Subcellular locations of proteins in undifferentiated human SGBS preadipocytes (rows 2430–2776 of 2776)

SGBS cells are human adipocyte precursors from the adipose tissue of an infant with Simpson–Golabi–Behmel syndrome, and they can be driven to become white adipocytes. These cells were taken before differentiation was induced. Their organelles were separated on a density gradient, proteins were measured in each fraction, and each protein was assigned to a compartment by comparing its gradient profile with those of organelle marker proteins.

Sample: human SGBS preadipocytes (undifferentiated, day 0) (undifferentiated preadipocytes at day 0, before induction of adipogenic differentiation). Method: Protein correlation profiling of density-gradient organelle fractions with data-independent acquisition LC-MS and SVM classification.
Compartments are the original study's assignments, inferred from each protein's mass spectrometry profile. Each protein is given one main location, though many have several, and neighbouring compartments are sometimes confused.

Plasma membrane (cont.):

| gene name | protein | note |
| --- | --- | --- |
| ADAM12 | Disintegrin and metalloproteinase domain-containing protein 12 |  |
| ADCY6 | Adenylate cyclase type 6 |  |
| ADGRE5 | Adhesion G protein-coupled receptor E5 |  |
| AFDN | Afadin |  |
| AHNAK | Neuroblast differentiation-associated protein AHNAK | annotated in UniProt as nucleus |
| ALCAM | CD166 antigen |  |
| ALPL | Alkaline phosphatase, tissue-nonspecific isozyme |  |
| AMIGO2 | Amphoterin-induced protein 2 |  |
| ANO6 | Anoctamin-6 |  |
| ANPEP | Aminopeptidase N |  |
| ANTXR1 | Anthrax toxin receptor 1 |  |
| AP2A1 | AP-2 complex subunit alpha-1 |  |
| AP2A2 | AP-2 complex subunit alpha-2 |  |
| AP2B1 | AP-2 complex subunit beta |  |
| AP2M1 | AP-2 complex subunit mu |  |
| AP2S1 | AP-2 complex subunit sigma |  |
| APCDD1L | Protein APCDD1-like |  |
| APOM | Apolipoprotein M |  |
| APP | Amyloid-beta precursor protein |  |
| ARL8B | ADP-ribosylation factor-like protein 8B | annotated in UniProt as late endosome membrane and lysosome |
| ATP1A1 | Sodium/potassium-transporting ATPase subunit alpha-1 |  |
| ATP1B1 | Sodium/potassium-transporting ATPase subunit beta-1 |  |
| ATP1B3 | Sodium/potassium-transporting ATPase subunit beta-3 |  |
| ATP2B1 | Plasma membrane calcium-transporting ATPase 1 |  |
| ATP2B4 | Plasma membrane calcium-transporting ATPase 4 |  |
| ATP6AP1 | V-type proton ATPase subunit S1 | annotated in UniProt as endoplasmic reticulum and cytoplasmic vesicle |
| ATRN | Attractin |  |
| B2M | Beta-2-microglobulin |  |
| B3GLCT | Beta-1,3-glucosyltransferase | annotated in UniProt as endoplasmic reticulum |
| B9D1 | B9 domain-containing protein 1 |  |
| BASP1 | Brain acid soluble protein 1 |  |
| BCAM | Basal cell adhesion molecule |  |
| BSG | Basigin |  |
| BST1 | ADP-ribosyl cyclase/cyclic ADP-ribose hydrolase 2 |  |
| BTN2A1 | Butyrophilin subfamily 2 member A1 |  |
| BTN3A3 | Butyrophilin subfamily 3 member A3 |  |
| C2CD5 | C2 domain-containing protein 5 |  |
| C4A | Complement C4A (Chido/Rodgers blood group) |  |
| CACNA2D1 | Voltage-dependent calcium channel subunit alpha-2/delta-1 |  |
| CAPN5 | Calpain-5 |  |
| CASK | Peripheral plasma membrane protein CASK |  |
| CAV1 | Caveolin-1 |  |
| CAVIN2 | Caveolae-associated protein 2 | annotated in UniProt as cytoplasm and cytosol |
| CAVIN3 | Caveolae-associated protein 3 | annotated in UniProt as cytoplasm and membrane |
| CCN2 | CCN family member 2 |  |
| CCNY | Cyclin-Y |  |
| CD109 | CD109 antigen |  |
| CD151 | CD151 antigen |  |
| CD248 | Endosialin |  |
| CD276 | CD276 antigen |  |
| CD320 | CD320 antigen |  |
| CD44 | CD44 antigen |  |
| CD55 | Complement decay-accelerating factor |  |
| CD58 | Lymphocyte function-associated antigen 3 |  |
| CD59 | CD59 glycoprotein |  |
| CD63 | CD63 antigen |  |
| CD99L2 | CD99 antigen-like protein 2 |  |
| CDC42SE2 | CDC42 small effector protein 2 |  |
| CDCP1 | CUB domain-containing protein 1 |  |
| CDH11 | Cadherin-11 |  |
| CDH13 | Cadherin-13 |  |
| CDH2 | Cadherin-2 |  |
| CHP1 | Calcineurin B homologous protein 1 |  |
| CLDN11 | Claudin-11 |  |
| CLDND1 | Claudin domain-containing protein 1 |  |
| CNNM3 | Metal transporter CNNM3 |  |
| CNP | 2',3'-cyclic-nucleotide 3'-phosphodiesterase |  |
| COL2A1 | Collagen alpha-1(II) chain |  |
| COL7A1 | Collagen alpha-1(VII) chain |  |
| CPM | Carboxypeptidase M |  |
| CRLF1 | Cytokine receptor-like factor 1 |  |
| CSGALNACT2 | Chondroitin sulfate N-acetylgalactosaminyltransferase 2 | annotated in UniProt as Golgi |
| CSNK1G1 | non-specific serine/threonine protein kinase |  |
| CSPG4 | Chondroitin sulfate proteoglycan 4 |  |
| CTDSP1 | Carboxy-terminal domain RNA polymerase II polypeptide A small phosphatase 1 | annotated in UniProt as nucleus |
| CTNNA1 | Catenin alpha-1 |  |
| CTNNB1 | Catenin beta 1 |  |
| CTNND1 | Catenin delta 1 |  |
| CTSK | Cathepsin K |  |
| CYBRD1 | Plasma membrane ascorbate-dependent reductase CYBRD1 |  |
| DAG1 | Dystroglycan 1 |  |
| DBN1 | Drebrin |  |
| DCBLD1 | Discoidin, CUB and LCCL domain-containing protein 1 |  |
| DCBLD2 | Discoidin, CUB and LCCL domain-containing protein 2 |  |
| DCUN1D3 | DCN1-like protein 3 |  |
| DDR2 | Discoidin domain-containing receptor 2 |  |
| DHX38 | Pre-mRNA-splicing factor ATP-dependent RNA helicase PRP16 | annotated in UniProt as nucleus |
| DLG1 | Disks large homolog 1 |  |
| DPP4 | Dipeptidyl peptidase 4 |  |
| DSG2 | Desmoglein-2 |  |
| DYSF | Dysferlin |  |
| ECE1 | Endothelin-converting enzyme 1 |  |
| EGFR | Epidermal growth factor receptor |  |
| EMP3 | Epithelial membrane protein 3 |  |
| ENG | Endoglin |  |
| ENPEP | Glutamyl aminopeptidase |  |
| ENPP1 | Ectonucleotide pyrophosphatase/phosphodiesterase family member 1 |  |
| EPB41L1 | Erythrocyte membrane protein band 4.1 like 1 |  |
| EPB41L5 | Band 4.1-like protein 5 |  |
| EPHB2 | Ephrin type-B receptor 2 |  |
| EPHB3 | Ephrin type-B receptor 3 |  |
| ERBIN | Erbin |  |
| EVA1A | Protein eva-1 homolog A | annotated in UniProt as endoplasmic reticulum and lysosome |
| F3 | Tissue factor |  |
| FAM171A1 | Protein FAM171A1 |  |
| FAM177A1 | Protein FAM177A1 |  |
| FARP2 | FERM, ARHGEF and pleckstrin domain-containing protein 2 |  |
| FAS | Tumor necrosis factor receptor superfamily member 6 |  |
| FAT1 | Protocadherin Fat 1 |  |
| FBN2 | Fibrillin-2 |  |
| FBXL20 | F-box/LRR-repeat protein 20 | annotated in UniProt as cytoplasm |
| FIBP | Acidic fibroblast growth factor intracellular-binding protein | annotated in UniProt as nucleus and endomembrane system |
| FLOT1 | Flotillin-1 |  |
| FLOT2 | Flotillin-2 |  |
| FLRT2 | Leucine-rich repeat transmembrane protein FLRT2 |  |
| FMNL3 | Formin-like protein 3 |  |
| FRS2 | Fibroblast growth factor receptor substrate 2 | annotated in UniProt as endomembrane system |
| FYN | Tyrosine-protein kinase Fyn |  |
| FZD2 | Frizzled-2 |  |
| GAS6 | Growth arrest-specific protein 6 |  |
| GGT5 | Glutathione hydrolase 5 proenzyme |  |
| GLIPR2 | Golgi-associated plant pathogenesis-related protein 1 | annotated in UniProt as Golgi |
| GNA11 | Guanine nucleotide-binding protein subunit alpha-11 |  |
| GNA13 | Guanine nucleotide-binding protein subunit alpha-13 |  |
| GNAI1 | Guanine nucleotide-binding protein G(i) subunit alpha-1 |  |
| GNAI2 | Guanine nucleotide-binding protein G(i) subunit alpha-2 |  |
| GNAQ | Guanine nucleotide-binding protein G(q) subunit alpha |  |
| GNAS | Guanine nucleotide-binding protein G(s) subunit alpha |  |
| GNB2 | Guanine nucleotide-binding protein G(I)/G(S)/G(T) subunit beta-2 |  |
| GNB3 | Guanine nucleotide-binding protein G(I)/G(S)/G(T) subunit beta-3 |  |
| GNB4 | Guanine nucleotide-binding protein subunit beta-4 |  |
| GPBAR1 | G-protein coupled bile acid receptor 1 |  |
| GPC1 | Glypican-1 |  |
| GPR180 | Integral membrane protein GPR180 |  |
| GXYLT1 | Glucoside xylosyltransferase 1 |  |
| HAS2 | Hyaluronan synthase 2 |  |
| HLA-A | HLA class I histocompatibility antigen, A alpha chain |  |
| HPCAL1 | Hippocalcin-like protein 1 |  |
| HRAS | GTPase HRas |  |
| HTRA1 | Serine protease HTRA1 |  |
| HYCC1 | Hyccin |  |
| ICAM1 | Intercellular adhesion molecule 1 |  |
| IFITM3 | Interferon-induced transmembrane protein 3 |  |
| IFNAR1 | Interferon alpha/beta receptor 1 |  |
| IGF1R | Insulin-like growth factor 1 receptor |  |
| IGFBP7 | Insulin-like growth factor-binding protein 7 |  |
| IL10RB | Interleukin-10 receptor subunit beta |  |
| IL13RA1 | Interleukin-13 receptor subunit alpha-1 |  |
| IL17RA | Interleukin-17 receptor A |  |
| IL1RAP | Interleukin-1 receptor accessory protein |  |
| IL6ST | Interleukin-6 receptor subunit beta |  |
| INPP5A | Inositol polyphosphate-5-phosphatase A |  |
| ISLR | Immunoglobulin superfamily containing leucine-rich repeat protein |  |
| ITGA1 | Integrin alpha-1 |  |
| ITGA2 | Integrin alpha-2 |  |
| ITGA3 | Integrin alpha-3 |  |
| ITGA4 | Integrin alpha-4 |  |
| ITGA5 | Integrin alpha-5 |  |
| ITGA7 | Integrin alpha-7 |  |
| ITGAV | Integrin alpha-V |  |
| ITGB1 | Integrin beta-1 |  |
| ITGB3 | Integrin beta-3 |  |
| ITGB5 | Integrin beta-5 |  |
| ITGB6 | Integrin beta |  |
| ITM2C | Integral membrane protein 2C |  |
| JAK1 | Tyrosine-protein kinase JAK1 | annotated in UniProt as endomembrane system |
| JUP | Junction plakoglobin |  |
| KDSR | 3-ketodihydrosphingosine reductase | annotated in UniProt as endoplasmic reticulum |
| KIAA1549L | KIAA1549 like |  |
| KIRREL1 | Kin of IRRE-like protein 1 |  |
| KRAS | GTPase KRas |  |
| LAMP1 | Lysosome-associated membrane glycoprotein 1 |  |
| LAYN | Layilin |  |
| LIN7A | Protein lin-7 homolog A |  |
| LRP1 | Prolow-density lipoprotein receptor-related protein 1 |  |
| LRPAP1 | Alpha-2-macroglobulin receptor-associated protein | annotated in UniProt as rough endoplasmic reticulum lumen and endoplasmic reticulum |
| LRRC15 | Leucine-rich repeat-containing protein 15 |  |
| LRRC8D | Volume-regulated anion channel subunit LRRC8D |  |
| LSAMP | Limbic system-associated membrane protein |  |
| LTBP2 | Latent-transforming growth factor beta-binding protein 2 |  |
| MACF1 | Microtubule actin crosslinking factor 1 |  |
| MBLAC2 | Acyl-coenzyme A thioesterase MBLAC2 |  |
| MBP | Myelin basic protein | annotated in UniProt as myelin membrane and nucleus |
| MCAM | Cell surface glycoprotein MUC18 |  |
| MFGE8 | Lactadherin |  |
| MME | Neprilysin |  |
| MMP14 | Matrix metalloproteinase-14 |  |
| MOXD1 | DBH-like monooxygenase protein 1 | annotated in UniProt as endoplasmic reticulum |
| MPDZ | Multiple PDZ domain protein |  |
| MPZL1 | Myelin protein zero-like protein 1 |  |
| MRAS | Ras-related protein M-Ras |  |
| MXRA8 | Matrix remodeling-associated protein 8 |  |
| MYO1B | Unconventional myosin-Ib |  |
| MYO1C | Unconventional myosin-Ic | annotated in UniProt as cytoplasm and nucleus |
| MYO1D | Unconventional myosin-Id | annotated in UniProt as cytoplasm and perikaryon |
| NCAM2 | Neural cell adhesion molecule 2 |  |
| NCSTN | Nicastrin |  |
| NECTIN2 | Nectin-2 |  |
| NECTIN3 | Nectin-3 |  |
| NEGR1 | Neuronal growth regulator 1 |  |
| NEO1 | Neogenin |  |
| NF2 | Merlin | annotated in UniProt as cell projection and filopodium membrane |
| NHERF2 | Na(+)/H(+) exchange regulatory cofactor NHE-RF2 |  |
| NLE1 | Notchless protein homolog 1 | annotated in UniProt as nucleus and nucleolus |
| NLGN1 | Neuroligin-1 |  |
| NOTCH1 | Neurogenic locus notch homolog protein 1 |  |
| NOTCH2 | Neurogenic locus notch homolog protein 2 |  |
| NPR2 | Atrial natriuretic peptide receptor 2 |  |
| NPR3 | Atrial natriuretic peptide receptor 3 |  |
| NRAS | GTPase NRas |  |
| NRP1 | Neuropilin-1 |  |
| NRP2 | Neuropilin-2 |  |
| NRXN3 | Neurexin-3-beta |  |
| NT5E | 5'-nucleotidase |  |
| NUMB | Protein numb homolog |  |
| ORAI1 | Calcium release-activated calcium channel protein 1 |  |
| OSMR | Oncostatin-M-specific receptor subunit beta |  |
| OSTM1 | Osteoclastogenesis associated transmembrane protein 1 |  |
| OXTR | Oxytocin receptor |  |
| PACSIN3 | Protein kinase C and casein kinase substrate in neurons 3 |  |
| PALS2 | Protein PALS2 |  |
| PANX1 | Pannexin-1 |  |
| PBXIP1 | Pre-B-cell leukemia transcription factor-interacting protein 1 | annotated in UniProt as cytoplasm and cytoskeleton |
| PCDH18 | Protocadherin-18 |  |
| PCDHGA12 | Protocadherin gamma-A12 |  |
| PCNX3 | Pecanex-like protein 3 |  |
| PDE8A | High affinity cAMP-specific and IBMX-insensitive 3',5'-cyclic phosphodiesterase 8A |  |
| PDGFRA | Platelet-derived growth factor receptor alpha |  |
| PDGFRB | Platelet-derived growth factor receptor beta |  |
| PHLDB2 | Pleckstrin homology-like domain family B member 2 | annotated in UniProt as cytoplasm and cell cortex |
| PI16 | Peptidase inhibitor 16 |  |
| PIP5K1A | Phosphatidylinositol 4-phosphate 5-kinase type-1 alpha |  |
| PLAT | Tissue-type plasminogen activator |  |
| PLAU | Urokinase-type plasminogen activator |  |
| PLAUR | Urokinase plasminogen activator surface receptor |  |
| PLCD3 | 1-phosphatidylinositol 4,5-bisphosphate phosphodiesterase delta-3 |  |
| PLD1 | Phospholipase D1 | annotated in UniProt as cytoplasm and perinuclear region |
| PLD2 | Phospholipase D2 |  |
| PLP2 | Proteolipid protein 2 |  |
| PLXNB1 | Plexin-B1 |  |
| PLXNB2 | Plexin-B2 |  |
| PODXL | Podocalyxin |  |
| POSTN | Periostin |  |
| PTK7 | Inactive tyrosine-protein kinase 7 |  |
| PTP4A1 | Protein tyrosine phosphatase type IVA 1 |  |
| PTPRA | Receptor-type tyrosine-protein phosphatase alpha |  |
| PTPRB | Receptor-type tyrosine-protein phosphatase beta |  |
| PTPRF | Receptor-type tyrosine-protein phosphatase F |  |
| PTPRG | Receptor-type tyrosine-protein phosphatase gamma |  |
| PTPRK | Receptor-type tyrosine-protein phosphatase kappa |  |
| PTX3 | Pentraxin-related protein PTX3 |  |
| RAB10 | Ras-related protein Rab-10 | annotated in UniProt as cytoplasmic vesicle membrane and Golgi |
| RAB13 | Ras-related protein Rab-13 |  |
| RAB30 | Ras-related protein Rab-30 |  |
| RAB31 | Ras-related protein Rab-31 | annotated in UniProt as Golgi and early endosome |
| RAB35 | Ras-related protein Rab-35 |  |
| RAB5C | Ras-related protein Rab-5C |  |
| RAB7A | Ras-related protein Rab-7a | annotated in UniProt as cytoplasmic vesicle and phagosome membrane |
| RALA | Ras-related protein Ral-A |  |
| RALB | Ras-related protein Ral-B |  |
| RAP1A | Ras-related protein Rap-1A |  |
| RAP1B | Ras-related protein Rap-1b |  |
| RAP2A | Ras-related protein Rap-2a | annotated in UniProt as midbody and cell projection |
| RAP2B | Ras-related protein Rap-2b | annotated in UniProt as recycling endosome membrane |
| RECK | Reversion-inducing cysteine-rich protein with Kazal motifs |  |
| REPS1 | RalBP1-associated Eps domain-containing protein 1 |  |
| RFTN1 | Raftlin |  |
| RGMB | Repulsive guidance molecule B |  |
| RNF149 | E3 ubiquitin-protein ligase RNF149 |  |
| RP2 | Protein XRP2 |  |
| RRAS | Ras-related protein R-Ras |  |
| RRAS2 | Ras-related protein R-Ras2 |  |
| RYK | Tyrosine-protein kinase RYK |  |
| SCARB1 | Scavenger receptor class B member 1 |  |
| SCARB2 | Scavenger receptor class B member 2 |  |
| SCARF2 | Scavenger receptor class F member 2 |  |
| SDC2 | Syndecan-2 |  |
| SDC3 | Syndecan-3 |  |
| SDC4 | Syndecan-4 |  |
| SEMA7A | Semaphorin-7A |  |
| SERINC3 | Serine incorporator 3 |  |
| SERPINE1 | Plasminogen activator inhibitor 1 |  |
| SEZ6L2 | Seizure 6-like protein 2 |  |
| SGCB | Beta-sarcoglycan |  |
| SGCE | Epsilon-sarcoglycan |  |
| SIDT2 | SID1 transmembrane family member 2 |  |
| SLC11A2 | Solute carrier family 11 member 2 |  |
| SLC12A2 | Solute carrier family 12 member 2 |  |
| SLC15A4 | Solute carrier family 15 member 4 | annotated in UniProt as lysosome and endosome membrane |
| SLC16A1 | Monocarboxylate transporter 1 |  |
| SLC16A3 | Monocarboxylate transporter 4 |  |
| SLC1A5 | Neutral amino acid transporter B(0) |  |
| SLC29A3 | Solute carrier family 29 member 3 |  |
| SLC38A1 | Sodium-coupled neutral amino acid symporter 1 |  |
| SLC38A2 | Sodium-coupled neutral amino acid symporter 2 |  |
| SLC38A9 | Neutral amino acid transporter 9 | annotated in UniProt as lysosome and late endosome membrane |
| SLC39A6 | Zinc transporter ZIP6 |  |
| SLC3A2 | Amino acid transporter heavy chain SLC3A2 |  |
| SLC44A1 | Choline transporter-like protein 1 |  |
| SLC44A2 | Choline transporter-like protein 2 |  |
| SLC4A2 | Anion exchange protein 2 |  |
| SLC6A9 | Sodium- and chloride-dependent glycine transporter 1 |  |
| SLC7A1 | High affinity cationic amino acid transporter 1 |  |
| SLC7A5 | Large neutral amino acids transporter small subunit 1 |  |
| SLC8A1 | Sodium/calcium exchanger 1 |  |
| SLC9A1 | Sodium/hydrogen exchanger 1 |  |
| SLIT2 | Slit homolog 2 protein |  |
| SNAP23 | Synaptosomal-associated protein 23 |  |
| SNTB2 | Beta-2-syntrophin |  |
| SPECC1 | Cytospin-B | annotated in UniProt as nucleus and membrane |
| SPOCK1 | Testican-1 |  |
| SRC | Proto-oncogene tyrosine-protein kinase Src |  |
| STARD3NL | STARD3 N-terminal-like protein | annotated in UniProt as late endosome membrane |
| STEAP3 | Metalloreductase STEAP3 | annotated in UniProt as endosome membrane |
| STOM | Stomatin |  |
| STX2 | Syntaxin-2 |  |
| STX4 | Syntaxin-4 |  |
| STXBP3 | Syntaxin-binding protein 3 |  |
| SYTL4 | Synaptotagmin-like protein 4 |  |
| TAOK1 | Serine/threonine-protein kinase TAO1 | annotated in UniProt as cytoplasm |
| TAOK3 | Serine/threonine-protein kinase TAO3 |  |
| TEK | Angiopoietin-1 receptor |  |
| TFPI | Tissue factor pathway inhibitor |  |
| TGFBR3 | Transforming growth factor beta receptor type 3 |  |
| THBD | Thrombomodulin |  |
| THY1 | Thy-1 membrane glycoprotein |  |
| TIMP3 | Metalloproteinase inhibitor 3 |  |
| TMEM106B | Transmembrane protein 106B |  |
| TMEM119 | Transmembrane protein 119 |  |
| TMEM237 | Transmembrane protein 237 |  |
| TMEM59 | Transmembrane protein 59 |  |
| TMEM94 | Transmembrane protein 94 | annotated in UniProt as endoplasmic reticulum |
| TMEM9B | Transmembrane protein 9B | annotated in UniProt as lysosome and early endosome membrane |
| TNFRSF10B | Tumor necrosis factor receptor superfamily member 10B |  |
| TRPM4 | Transient receptor potential cation channel subfamily M member 4 |  |
| TTYH3 | Protein tweety homolog 3 |  |
| TXNDC15 | Thioredoxin domain-containing protein 15 | annotated in UniProt as cell projection and cilium membrane |
| TYK2 | Non-receptor tyrosine-protein kinase TYK2 |  |
| UBL3 | Ubiquitin-like protein 3 |  |
| UBTD2 | Ubiquitin domain-containing protein 2 | annotated in UniProt as cytoplasm |
| USP12 | Ubiquitin carboxyl-terminal hydrolase 12 |  |
| VAMP5 | Vesicle-associated membrane protein 5 |  |
| VASN | Vasorin |  |
| VCAM1 | Vascular cell adhesion protein 1 |  |
| VCAN | Versican core protein |  |
| WNT5A | Protein Wnt-5a |  |
| YES1 | Tyrosine-protein kinase Yes |  |